Uncharacterized protein (ZMO0298), Zymomonas mobilis

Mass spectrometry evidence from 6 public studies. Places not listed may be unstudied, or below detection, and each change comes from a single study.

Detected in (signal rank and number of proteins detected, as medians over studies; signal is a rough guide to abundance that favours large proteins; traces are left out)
• cultured cells | rank 690 of 1500 (6 studies, 310 to 740)

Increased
• 50% hydrolysate vs minimal medium, in Zymomonas mobilis ZM4 cultures grown anaerobically: 1.8-fold (n=3)
• 100% hydrolysate vs minimal medium, in Zymomonas mobilis ZM4 cultures grown anaerobically: 3.3-fold (n=3)
• 0.1 M isobutanol vs untreated minimal medium, in Zymomonas mobilis ZM4 cultures grown anaerobically: 1.6-fold (n=4)
• 0.15 M isobutanol vs untreated minimal medium, in Zymomonas mobilis ZM4 cultures grown anaerobically: 2-fold (n=4)